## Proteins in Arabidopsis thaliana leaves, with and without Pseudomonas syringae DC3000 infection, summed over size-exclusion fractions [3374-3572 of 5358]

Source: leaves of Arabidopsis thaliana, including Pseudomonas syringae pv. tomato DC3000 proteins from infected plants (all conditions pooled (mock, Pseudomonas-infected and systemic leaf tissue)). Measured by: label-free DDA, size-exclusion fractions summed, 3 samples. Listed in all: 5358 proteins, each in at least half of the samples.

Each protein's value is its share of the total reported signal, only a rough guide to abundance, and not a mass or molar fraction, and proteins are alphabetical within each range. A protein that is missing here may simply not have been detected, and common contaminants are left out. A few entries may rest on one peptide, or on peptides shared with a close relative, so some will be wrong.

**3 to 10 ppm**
Indole-3-acetaldehyde oxidase (AAO2) from Arabidopsis thaliana; ABC transporter I family member 20 (ABCI20) from Arabidopsis thaliana; Acyl-coenzyme A oxidase 2, peroxisomal (ACX2) from Arabidopsis thaliana; Arogenate dehydratase 3, chloroplastic (ADT3) from Arabidopsis thaliana; Alanine--glyoxylate aminotransferase 2 homolog 2, mitochondrial (AGT3) from Arabidopsis thaliana; NADPH-dependent aldo-keto reductase, chloroplastic (AKR4C9) from Arabidopsis thaliana; Alpha-amylase 1 (AMY1) from Arabidopsis thaliana; Acetylglutamate kinase (argB) from Pseudomonas syringae; Argininosuccinate lyase (argH) from Pseudomonas syringae; Nitroreductase family protein (At1g02020) from Arabidopsis thaliana; Ribonuclease T2 family protein (At1g14210) from Arabidopsis thaliana; Putative methyltransferase At1g22800, mitochondrial (At1g22800) from Arabidopsis thaliana; Nucleolar protein (At1g63810) from Arabidopsis thaliana; Probable 3-hydroxyisobutyrate dehydrogenase-like 2, mitochondrial (At1g71170) from Arabidopsis thaliana; Eukaryotic translation initiation factor 4C (At2g04520) from Arabidopsis thaliana; Clathrin adaptor complexes medium subunit family protein (At2g20790) from Arabidopsis thaliana; LRR repeats and ubiquitin-like domain-containing protein At2g30105 (At2g30105) from Arabidopsis thaliana; 5'-nucleotidase (At2g38680) from Arabidopsis thaliana; Haloacid dehalogenase-like hydrolase (HAD) superfamily protein (At2g41250) from Arabidopsis thaliana; Expressed protein (At2g46900) from Arabidopsis thaliana.
2S seed storage protein 4 (AT2S4) from Arabidopsis thaliana; Signal transducer, putative (DUF3550/UPF0682) (At3g03570) from Arabidopsis thaliana; F-actin-capping protein subunit alpha (At3g05520) from Arabidopsis thaliana; AT3g07810/F17A17_15 (At3g07810) from Arabidopsis thaliana; Expp1 protein (At3g11800) from Arabidopsis thaliana; Zinc finger CCCH domain-containing protein 36 (At3g12130) from Arabidopsis thaliana; NADH dehydrogenase [ubiquinone] 1 alpha subcomplex subunit 6 (At3g12260) from Arabidopsis thaliana; Protein LURP-one-related 12 (At3g15810) from Arabidopsis thaliana; 2-oxoglutarate (2OG) and Fe(II)-dependent oxygenase superfamily protein (At3g19000) from Arabidopsis thaliana; AT3G19900 protein (At3g19900) from Arabidopsis thaliana; Tetratricopeptide repeat (TPR)-like superfamily protein (At3g53560) from Arabidopsis thaliana; Cytochrome b561 and DOMON domain-containing protein At4g12980 (At4g12980) from Arabidopsis thaliana; Uncharacterized protein At4g14342 (At4g14342) from Arabidopsis thaliana; Thioredoxin-like 2-1, chloroplastic (At4g26160) from Arabidopsis thaliana; GDSL esterase/lipase At4g28780 (At4g28780) from Arabidopsis thaliana; Acetamidase/Formamidase family protein (At4g37560) from Arabidopsis thaliana; tRNA-dihydrouridine(47) synthase [NAD(P)(+)]-like (At4g38890) from Arabidopsis thaliana; Histone H2B.9 (At5g02570) from Arabidopsis thaliana; At5g02740 (At5g02740) from Arabidopsis thaliana; AT5g03660/F17C15_80 (At5g03660) from Arabidopsis thaliana.
HXXXD-type acyl-transferase family protein (At5g07870) from Arabidopsis thaliana; Carbon-sulfur lyase (At5g16940) from Arabidopsis thaliana; Anamorsin homolog (At5g18400) from Arabidopsis thaliana; Curculin-like (Mannose-binding) lectin family protein (At5g18470) from Arabidopsis thaliana; At5g24165 (At5g24165) from Arabidopsis thaliana; tRNA (guanine-N(7)-)-methyltransferase (At5g24840) from Arabidopsis thaliana; Alpha/beta-Hydrolases superfamily protein (At5g25770) from Arabidopsis thaliana; Calcium-binding EF hand family protein (At5g28830) from Arabidopsis thaliana; AT5g48790/K24G6_12 (At5g48790) from Arabidopsis thaliana; Pantoate--beta-alanine ligase (At5g48840) from Arabidopsis thaliana; Probable NADH dehydrogenase [ubiquinone] 1 alpha subcomplex subunit 5, mitochondrial (At5g52840) from Arabidopsis thaliana; Betaine aldehyde dehydrogenase (betB) from Pseudomonas syringae; Protein BOLA4, chloroplastic/mitochondrial (BOLA4) from Arabidopsis thaliana; Coronafacic acid synthetase, dehydratase component (cfa2) from Pseudomonas syringae; Casein kinase 1-like protein 2 (CKL2) from Arabidopsis thaliana; Probable L-cysteine desulfhydrase, chloroplastic (CpNIFS3) from Arabidopsis thaliana; Caffeoylshikimate esterase (CSE) from Arabidopsis thaliana; At1g59520 (CW7) from Arabidopsis thaliana; Peptidyl-prolyl cis-trans isomerase CYP40 (CYP40) from Arabidopsis thaliana; 2-oxoglutarate-dependent dioxygenase DAO (DAO1) from Arabidopsis thaliana.
Protein DCL homolog, chloroplastic (DCL) from Arabidopsis thaliana; Deoxyhypusine synthase (DHS) from Arabidopsis thaliana; Dirigent protein 6 (DIR6) from Arabidopsis thaliana; protein-histidine N-methyltransferase (DL3040W) from Arabidopsis thaliana; Dipeptide ABC transporter, periplasmic dipeptide-binding protein (dppA) from Pseudomonas syringae; Protein ENDOPLASMIC RETICULUM-ARRESTED PEN3 (EAP3) from Arabidopsis thaliana; YTH domain-containing family protein (ECT7) from Arabidopsis thaliana; Eukaryotic translation initiation factor 4B2 (EIF4B2) from Arabidopsis thaliana; CTP synthase (EMB2742) from Arabidopsis thaliana; Early nodulin-like protein 13 (ENODL13) from Arabidopsis thaliana; Endochitinase EP3 (EP3) from Arabidopsis thaliana; Protein EXORDIUM-like 4 (EXL4) from Arabidopsis thaliana; Exocyst subunit Exo70 family protein (EXO70H7) from Arabidopsis thaliana; glucan endo-1,3-beta-D-glucosidase (F21O3.3) from Arabidopsis thaliana; D-aminoacyl-tRNA deacylase (F28J12.120) from Arabidopsis thaliana; Fructose-1,6-bisphosphate aldolase (fba) from Pseudomonas syringae; Ferredoxin C 1, chloroplastic (FDC1) from Arabidopsis thaliana; Ferredoxin C 2, chloroplastic (FDC2) from Arabidopsis thaliana; Glutamine synthetase cytosolic isozyme 1-4 (GLN1-4) from Arabidopsis thaliana; Protein GrpE (grpE) from Pseudomonas syringae.
Glutathione S-transferase U10 (GSTU10) from Arabidopsis thaliana; Glutathione S-transferase U4 (GSTU4) from Arabidopsis thaliana; hydroxymethylglutaryl-CoA lyase (HGML) from Arabidopsis thaliana; 21.7 kDa class VI heat shock protein (HSP21.7) from Arabidopsis thaliana; Heat shock 70 kDa protein 18 (HSP70-18) from Arabidopsis thaliana; Indole glucosinolate O-methyltransferase 5 (IGMT5) from Arabidopsis thaliana; Dihydroxy-acid dehydratase (ilvD) from Pseudomonas syringae; Branched-chain-amino-acid aminotransferase (ilvE) from Pseudomonas syringae; Inosine-5'-monophosphate dehydrogenase 1 (IMPDH) from Arabidopsis thaliana; 2-isopropylmalate synthase 2, chloroplastic (IPMS2) from Arabidopsis thaliana; Metal-independent phosphoserine phosphatase (IPSP) from Arabidopsis thaliana; Protein IQ-DOMAIN 28 (IQD28) from Arabidopsis thaliana; Protein IQ-DOMAIN 31 (IQD31) from Arabidopsis thaliana; 2-dehydro-3-deoxyphosphooctonate aldolase (kdsA) from Pseudomonas syringae; ATP-dependent DNA helicase 2 subunit KU70 (KU70) from Arabidopsis thaliana; Long chain acyl-CoA synthetase 6, peroxisomal (LACS6) from Arabidopsis thaliana; Probable leucine-rich repeat receptor-like serine/threonine-protein kinase At3g14840 (LRR-RLK) from Arabidopsis thaliana; LysM domain-containing GPI-anchored protein 1 (LYM1) from Arabidopsis thaliana; Lysine--tRNA ligase (lysS) from Pseudomonas syringae; Alpha/beta-Hydrolases superfamily protein (MAGL15) from Arabidopsis thaliana.
Methionine aminopeptidase 2 (MAP2A) from Arabidopsis thaliana; Methyl-CpG-binding domain-containing protein 11 (MBD11) from Arabidopsis thaliana; Multiprotein-bridging factor 1a (MBF1A) from Arabidopsis thaliana; S-adenosyl-L-methionine-dependent methyltransferases superfamily protein (MDC12.6) from Arabidopsis thaliana; Methylesterase 18 (MES18) from Arabidopsis thaliana; Leucine carboxyl methyltransferase (MJB21.14) from Arabidopsis thaliana; Mannosyl-oligosaccharide 1,2-alpha-mannosidase MNS2 (MNS2) from Arabidopsis thaliana; Multiple organellar RNA editing factor 2, chloroplastic (MORF2) from Arabidopsis thaliana; Phosphoglycerate mutase family protein (MQB2.16) from Arabidopsis thaliana; At5g23760 (MRO11.20) from Arabidopsis thaliana; Membrane steroid-binding protein 2 (MSBP2) from Arabidopsis thaliana; At5g57860 (MTI20.11) from Arabidopsis thaliana; DExH-box ATP-dependent RNA helicase DExH9 (MTR4) from Arabidopsis thaliana; L-dopachrome isomerase (MUL3.12) from Arabidopsis thaliana; NADP-dependent malic enzyme 4, chloroplastic (NADP-ME4) from Arabidopsis thaliana; Aspartic proteinase NANA, chloroplast (NANA) from Arabidopsis thaliana; Protein NUCLEAR FUSION DEFECTIVE 2 (NFD2) from Arabidopsis thaliana; NifU-like protein 2, chloroplastic (NIFU2) from Arabidopsis thaliana; NifU-like protein 5, mitochondrial (NIFU5) from Arabidopsis thaliana; Phosphoethanolamine N-methyltransferase 3 (NMT3) from Arabidopsis thaliana.
Nudix hydrolase 2 (NUDT2) from Arabidopsis thaliana; Nuclear pore complex protein NUP54 (NUP54) from Arabidopsis thaliana; Nuclear pore complex protein NUP58 (NUP58) from Arabidopsis thaliana; GTP-binding protein OBGC, chloroplastic (OBGL) from Arabidopsis thaliana; At3g63160 (OEP6) from Arabidopsis thaliana; Threonine dehydratase biosynthetic, chloroplastic (OMR1) from Arabidopsis thaliana; Glucans biosynthesis protein D (opgD) from Pseudomonas syringae; Proteasome subunit alpha type-1-B (PAF2) from Arabidopsis thaliana; Plastid-lipid-associated protein 6, chloroplastic (PAP6) from Arabidopsis thaliana; Pentatricopeptide repeat-containing protein At2g15690, mitochondrial (PCMP-H66) from Arabidopsis thaliana; RNA-binding KH domain-containing protein PEPPER (PEP) from Arabidopsis thaliana; Peroxidase 39 (PER39) from Arabidopsis thaliana; Phosphoglucomutase (pgm) from Pseudomonas syringae; Pectinesterase 2 (PME2) from Arabidopsis thaliana; Pectinesterase 31 (PME31) from Arabidopsis thaliana; oligopeptidase A (prlC) from Pseudomonas syringae; Ribose-phosphate pyrophosphokinase (prs) from Pseudomonas syringae; Iron ABC transporter, periplasmic iron-binding protein (PSPTO_0314) from Pseudomonas syringae; 3-methylmercaptopropionyl-CoA dehydrogenase (PSPTO_0500) from Pseudomonas syringae; Amidinotransferase family protein (PSPTO_0873) from Pseudomonas syringae.
Chromosome partitioning protein ParA (PSPTO_0988) from Pseudomonas syringae; Glutathione peroxidase (PSPTO_1781) from Pseudomonas syringae; YCII-related domain-containing protein (PSPTO_1808) from Pseudomonas syringae; Conserved domain protein (PSPTO_2479) from Pseudomonas syringae; Glycosidase, putative (PSPTO_2952) from Pseudomonas syringae; Terminase, large subunit (PSPTO_3412) from Pseudomonas syringae; Sulfate ABC transporter, periplasmic sulfate-binding protein (PSPTO_3625) from Pseudomonas syringae; ABC transporter, periplasmic substrate-binding protein (PSPTO_3717) from Pseudomonas syringae; Lactonase family protein (PSPTO_3768) from Pseudomonas syringae; thioredoxin-dependent peroxiredoxin (PSPTO_3955) from Pseudomonas syringae; Nucleotide-binding protein PSPTO_4393 (PSPTO_4393) from Pseudomonas syringae; Dipeptide ABC transporter, periplasmic dipeptide-binding protein (PSPTO_4559) from Pseudomonas syringae; Fumarylacetoacetate hydrolase family protein (PSPTO_5292) from Pseudomonas syringae; Oxidoreductase, aldo/keto reductase family (PSPTO_5453) from Pseudomonas syringae; U-box domain-containing protein 13 (PUB13) from Arabidopsis thaliana; Bifunctional purine biosynthesis protein PurH (purH) from Pseudomonas syringae; Plant UBX domain-containing protein 1 (PUX1) from Arabidopsis thaliana; Probable peroxygenase 3 (PXG3) from Arabidopsis thaliana; Ran-binding protein M homolog (RANBPM) from Arabidopsis thaliana; Tetratricopeptide repeat (TPR)-like superfamily protein (REC1) from Arabidopsis thaliana.
RGG repeats nuclear RNA binding protein B (RGGB) from Arabidopsis thaliana; DEAD-box ATP-dependent RNA helicase 37 (RH37) from Arabidopsis thaliana; Trifunctional UDP-glucose 4,6-dehydratase/UDP-4-keto-6-deoxy-D-glucose 3,5-epimerase/UDP-4-keto-L-rhamnose-reductase RHM3 (RHM3) from Arabidopsis thaliana; ROP interactive partner 5 (RIP5) from Arabidopsis thaliana; Ribonuclease E/G-like protein, chloroplastic (RNE) from Arabidopsis thaliana; Large ribosomal subunit protein bL31 (rpmE) from Pseudomonas syringae; Large ribosomal subunit protein bL33 (rpmG) from Pseudomonas syringae; Large ribosomal subunit protein bL35 (rpmI) from Pseudomonas syringae; SacI homology domain-containing protein / WW domain-containing protein (SAC9) from Arabidopsis thaliana; Small COPII coat GTPase SAR1A (SAR1A) from Arabidopsis thaliana; Succinate dehydrogenase flavoprotein subunit (sdhA) from Pseudomonas syringae; Protein transport protein SEC23 B (SEC23B) from Arabidopsis thaliana; Protein transport protein SEC24 C (SEC24C) from Arabidopsis thaliana; Exocyst complex component SEC6 (SEC6) from Arabidopsis thaliana; Shikimate kinase 1, chloroplastic (SK1) from Arabidopsis thaliana; non-specific serine/threonine protein kinase (STY46) from Arabidopsis thaliana; At3g07230 (T1B9.10) from Arabidopsis thaliana; Transcription initiation factor TFIID subunit 15b (TAF15B) from Arabidopsis thaliana; Symplekin (TANG1) from Arabidopsis thaliana; Hydroxyethylthiazole kinase (THIM) from Arabidopsis thaliana.
Nuclear matrix protein-like protein (THO1) from Arabidopsis thaliana; Eukaryotic translation initiation factor 3 subunit C (TIF3C1) from Arabidopsis thaliana; TIP41-like protein (TIP41L) from Arabidopsis thaliana; DNA topoisomerase 1 (topA) from Pseudomonas syringae; Topless-related protein 3 (TPR3) from Arabidopsis thaliana; Tetratricopeptide repeat (TPR)-like superfamily protein (TPR4) from Arabidopsis thaliana; Trafficking protein particle complex subunit (TRAPPC4) from Arabidopsis thaliana; U1 small nuclear ribonucleoprotein A (U1A) from Arabidopsis thaliana; Ubiquitin-conjugating enzyme E2 13 (UBC13) from Arabidopsis thaliana; Ubiquitin-conjugating enzyme E2 28 (UBC28) from Arabidopsis thaliana; UDP-glucose 4-epimerase 2 (UGE2) from Arabidopsis thaliana; UDP-glycosyltransferase 73B5 (UGT73B5) from Arabidopsis thaliana; Flavonol 3-O-glucosyltransferase UGT76E12 (UGT76E12) from Arabidopsis thaliana; Probable UMP-CMP kinase 2 (UMK2) from Arabidopsis thaliana; D-mannonate oxidoreductase (uxuB) from Pseudomonas syringae; Vacuolar protein sorting-associated protein 24 homolog 1 (VPS24-1) from Arabidopsis thaliana; Cysteine protease XCP2 (XCP2) from Arabidopsis thaliana; Endo-1,4-beta-xylanase 5 (XYN5) from Arabidopsis thaliana; Cell division protein ZapE (zapE) from Pseudomonas syringae.